## Homo sapiens CMC2, COX assembly mitochondrial protein 2 homolog (entries 1 to 170 of 341)

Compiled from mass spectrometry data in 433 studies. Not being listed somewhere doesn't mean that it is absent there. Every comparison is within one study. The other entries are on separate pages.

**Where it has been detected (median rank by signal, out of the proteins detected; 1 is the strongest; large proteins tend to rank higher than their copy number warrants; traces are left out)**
induced hepatocytes  no. 780 of 5900 (1 study)
KM12SM cells  no. 970 of 6700 (1 study)
LP-1 cells  no. 1200 of 8100 (1 study)
OPM-2 cells  no. 1200 of 8100 (1 study)
neurons  no. 1100 of 5800 (1 study)
interventricular septum  no. 1100 of 5400 (1 study)
double-positive cells  no. 1100 of 5800 (1 study)
leukemic stem/progenitor cells  no. 1400 of 7800 (1 study)
H460 cells  no. 1300 of 6500 (1 study)
mobilized peripheral blood CD34+ cells  no. 1500 of 8300 (1 study)
primary hepatocytes  no. 1200 of 5400 (2 studies, 1100 to 1300)
KM12C cells  no. 1500 of 6800 (1 study)
telencephalic organoids  no. 1400 of 5900 (1 study)
SW620 cells  no. 1500 of 6800 (3 studies, 860 to 4300)
prostate cancer organoids  no. 1700 of 7100 (1 study)
prostate cancer cells  no. 1800 of 8400 (2 studies, 1500 to 2200)
Huh7 cells  no. 1800 of 7400 (7 studies, 1000 to 4700)
AMO-1 cells  no. 1300 of 3900 (2 studies, 1100 to 1500)
left ventricle  no. 1600 of 5600 (4 studies, 1400 to 3200)
SK-N-BE(2)-C cells  no. 1500 of 4700 (1 study)
SUM159PT cells  no. 1700 of 6000 (2 studies, 920 to 2500)
NCI-H2030 cells  no. 1800 of 6200 (1 study)
left atrium  no. 1700 of 5300 (1 study)
heart  no. 1500 of 4200 (3 studies, 540 to 2500)
CD4+ T cells  no. 2100 of 7700 (2 studies, 1300 to 2900)
right atrium  no. 1800 of 5200 (2 studies, 1700 to 1900)
stem cell-derived islets  no. 1700 of 4700 (1 study)
CD4+ CAR-T cells  no. 1800 of 5100 (1 study)
monocyte-derived macrophages  no. 2000 of 6300 (2 studies, 1800 to 2300)
Merkel cell carcinoma xenograft tumor (Homo sapiens with Mus musculus)  no. 2700 of 11000 (1 study)
iPSC-derived cardiomyocytes  no. 2100 of 6500 (3 studies, 680 to 3300)
MFM223 and MDA-MB-231 cells  no. 2200 of 6900 (1 study)
HAP1 cells  no. 2300 of 7300 (4 studies, 1700 to 2800)
HEK293 Flp-In cells  no. 2500 of 8400 (1 study)
skeletal muscle  no. 1200 of 2100 (3 studies, 1200 to 1500)
neural progenitor cells  no. 2300 of 7300 (3 studies, 1700 to 5000)
EBC-1 cells  no. 1900 of 5000 (2 studies, 1300 to 2600)
OV231 cells  no. 2300 of 7200 (1 study)
KCNR cells  no. 2600 of 8700 (1 study)
tumor pericytes  no. 2100 of 5600 (1 study)
PC-3 cells  no. 2400 of 7600 (3 studies, 2100 to 4500)
OVCAR-3 cells  no. 2600 of 8700 (2 studies, 810 to 4400)
VL-17A cells  no. 2200 of 6100 (1 study)
MM.1S cells  no. 2400 of 6900 (4 studies, 2100 to 5500)
embryonic stem cells  no. 2300 of 6200 (2 studies, 2100 to 2500)
MCF7 cells  no. 2300 of 6100 (18 studies, middle half 1500 to 2900)
Flp-In 293 cells  no. 2500 of 7700 (1 study)
KMS-34 cells  no. 2000 of 4700 (1 study)
fibroblasts  no. 2600 of 7600 (1 study)
jejunal enterocytes  no. 2300 of 6200 (1 study)
H4 cells  no. 2100 of 5100 (1 study)
T cells  no. 2200 of 5400 (1 study)
MCF7 and T47D cells  no. 2600 of 7400 (1 study)
HEK293 cells  no. 2500 of 7100 (24 studies, middle half 2000 to 3100)
hematopoietic stem cells  no. 1800 of 3500 (1 study)
U2OS cells  no. 2500 of 6600 (7 studies, 1400 to 4100)
HepG2 cells  no. 2700 of 7700 (13 studies, middle half 2000 to 3600)
K562 cells  no. 2600 of 6900 (14 studies, middle half 1600 to 3300)
RPMI-8226 cells  no. 2400 of 6200 (2 studies)
right atrial appendage  no. 1900 of 3900 (1 study)
A2780 cells  no. 2700 of 7300 (3 studies, 1800 to 3700)
lung tumor  no. 2600 of 6800 (2 studies, 720 to 4400)
colorectal cancer organoids  no. 2500 of 6400 (1 study)
SK-MEL-2 cells  no. 2500 of 6600 (1 study)
imBMEP-A cells  no. 1900 of 3500 (1 study)
LNCaP cells  no. 2500 of 6400 (4 studies, 1400 to 4600)
myocardium  no. 2500 of 6000 (1 study)
HSMM-C3 cells  no. 2000 of 4100 (1 study)
HMy2.C1R cells  no. 2800 of 7700 (1 study)
lung adenocarcinoma cells  no. 2700 of 7100 (2 studies, 2000 to 3400)
MAST109 cells  no. 3000 of 8700 (1 study)
22Rv1 cells  no. 2400 of 5500 (6 studies, 380 to 4500)
Jurkat cells  no. 2700 of 6700 (8 studies, middle half 2400 to 3900)
CD8+ CAR-T cells  no. 2600 of 6400 (1 study)
Mast97 cells  no. 3000 of 8700 (1 study)
peripheral blood mononuclear cells  no. 2700 of 6600 (1 study)
143B cells  no. 2200 of 4500 (1 study)
AML cells  no. 2600 of 6300 (2 studies, 1400 to 3900)
N/TERT-1 keratinocytes  no. 2800 of 6900 (1 study)
colorectal tumor  no. 3300 of 10000 (1 study)
gingival fibroblasts (Homo sapiens with Human alphaherpesvirus 1)  no. 2400 of 5200 (1 study)
HPAF-II cells  no. 2000 of 3400 (2 studies, 980 to 2900)
acute myeloid leukemia cells  no. 2200 of 4300 (1 study)
testis  no. 2600 of 5700 (1 study)
MDA-MB-231 cells  no. 2600 of 6000 (12 studies, middle half 2400 to 3200)
SW480 cells  no. 2800 of 6900 (5 studies, 1600 to 4800)
LPS141 cells  no. 2800 of 6600 (1 study)
MCF10A cells  no. 2900 of 7400 (3 studies, 2100 to 5000)
T-REx-293 cells  no. 3200 of 8900 (1 study)
luminal progenitor cells  no. 2600 of 5800 (1 study)
A549-ACE2 cells (Homo sapiens with Severe acute respiratory syndrome-related coronavirus)  no. 2600 of 5700 (1 study)
kidney  no. 2400 of 4700 (2 studies, 1500 to 3200)
BeWo b30 cells  no. 2200 of 4000 (1 study)
LM3 cells  no. 2600 of 5300 (1 study)
HSC-6 cells  no. 2000 of 3200 (1 study)
BE(2)-C cells  no. 2600 of 5400 (2 studies, 2400 to 2900)
H1299 cells  no. 3100 of 7500 (2 studies, 2900 to 3300)
lentoid bodies  no. 3300 of 8700 (1 study)
keratinocytes  no. 2200 of 4000 (3 studies, 1900 to 2900)
KM12 cells  no. 2900 of 6700 (1 study)
LUHMES cells  no. 2500 of 4700 (2 studies, 2300 to 2600)
SH-SY5Y cells  no. 3200 of 8000 (8 studies, middle half 2300 to 3900)
HaCaT cells  no. 3300 of 8400 (3 studies, 2100 to 4600)
HMC3 cells  no. 3200 of 8100 (2 studies, 3000 to 3500)
A375 cells  no. 3000 of 6800 (7 studies, 650 to 6100)
HEK293T cells  no. 3100 of 7200 (17 studies, middle half 1400 to 3400)
induced pluripotent stem cells  no. 3300 of 7900 (9 studies, middle half 3100 to 4500)
jejunal enteroids  no. 3000 of 6700 (1 study)
A375R cells  no. 2800 of 5600 (1 study)
RC-K8 cells  no. 3300 of 7800 (1 study)
RH36 cells  no. 2400 of 4300 (1 study)
hESC-derived organoids  no. 3200 of 7200 (1 study)
heart left ventricle  no. 3100 of 6800 (2 studies, 2500 to 3700)
kidney cortex  no. 2100 of 3100 (1 study)
CD4+CCR6+ T cells  no. 2700 of 5000 (1 study)
HCT116 cells  no. 3100 of 6700 (15 studies, middle half 2300 to 4500)
MD55A3 cells  no. 3300 of 7700 (1 study)
GAMG cells  no. 3200 of 7000 (2 studies, 1800 to 4600)
iPSC-derived dopaminergic neurons  no. 3600 of 8800 (1 study)
iPSC-derived macrophages  no. 3100 of 6400 (2 studies, 1700 to 4500)
Kasumi-1 cells  no. 2100 of 3000 (1 study)
BT-20 cells  no. 3400 of 8100 (1 study)
hepatocytes  no. 2800 of 5100 (3 studies, 2700 to 2800)
QBI-293 cells  no. 3200 of 7000 (1 study)
SCC-25 cells  no. 2200 of 3300 (1 study)
U937 cells  no. 3300 of 7300 (1 study)
MEG-01 cells  no. 3300 of 7300 (2 studies, 3200 to 3500)
NCI-H660 cells  no. 3800 of 9500 (1 study)
granulosa cells  no. 3000 of 5700 (1 study)
OV81.2 cells  no. 3400 of 7200 (1 study)
liver  no. 3000 of 5800 (6 studies, 1500 to 3900)
A549-ACE2 cells (Homo sapiens with Severe acute respiratory syndrome coronavirus 2)  no. 3000 of 5400 (2 studies, 2500 to 3400)
memory T cells  no. 3000 of 5500 (1 study)
lymphoma cell lines  no. 3900 of 9100 (1 study)
aortic endothelial cells  no. 3800 of 8600 (1 study)
A549-ACE2 cells  no. 3000 of 5400 (2 studies, 2700 to 3300)
H441 cells  no. 3600 of 7700 (2 studies, 3500 to 3800)
SNU-C5 cells (Homo sapiens with Escherichia coli)  no. 3900 of 9100 (1 study)
A549 cells  no. 3600 of 7400 (11 studies, middle half 2900 to 4100)
Panc-1 cells  no. 3500 of 7200 (4 studies, 2800 to 4000)
MelJuSo cells  no. 3400 of 6700 (1 study)
RD cells  no. 3600 of 7700 (2 studies, 2400 to 4900)
HEL cells  no. 3100 of 5500 (1 study)
MDA-MB-468 cells  no. 3900 of 8800 (2 studies, 3800 to 3900)
HUVEC  no. 3900 of 8900 (2 studies, 3800 to 4000)
NT2-D1 cells  no. 2900 of 5000 (1 study)
HUVEC-CS cells  no. 3200 of 5900 (1 study)
VCaP cells  no. 3300 of 6300 (2 studies, 1800 to 4900)
SNU-C5 cells  no. 3700 of 8000 (1 study)
dermal microvascular endothelial cells  no. 3400 of 6700 (2 studies, 2400 to 4400)
H9 embryonic stem cells  no. 2800 of 4600 (1 study)
U-87 MG cells  no. 3600 of 7400 (3 studies, 1600 to 5200)
skin organoid epidermis  no. 3500 of 7100 (1 study)
SCaBER cells  no. 3100 of 5400 (1 study)
induced neurons  no. 3700 of 7600 (1 study)
colon goblet cells  no. 3500 of 6800 (1 study)
peripheral blood leukocytes  no. 2700 of 4100 (1 study)
T24 cells  no. 3800 of 7700 (2 studies, 3200 to 4400)
Hs 578T cells  no. 3300 of 5800 (1 study)
dermal fibroblasts  no. 3700 of 7200 (2 studies, 1400 to 5900)
OCI-Ly1 cells  no. 3800 of 7900 (1 study)
A549-hACE2 cells  no. 3500 of 6700 (1 study)
cardiac endothelial cells  no. 4000 of 8400 (1 study)
HT-29 cells  no. 3800 of 7500 (5 studies, 1900 to 5400)
A549-hACE2 cells (Homo sapiens with Severe acute respiratory syndrome coronavirus 2)  no. 3600 of 6700 (1 study)
Capan-2 cells  no. 3100 of 4900 (1 study)
LNCaP AI cells  no. 3600 of 6700 (1 study)
iPSC-derived microglia  no. 3600 of 6700 (2 studies, 3200 to 4100)
aortic smooth muscle cells  no. 3200 of 5300 (1 study)
LS180 cells  no. 4600 of 11000 (1 study)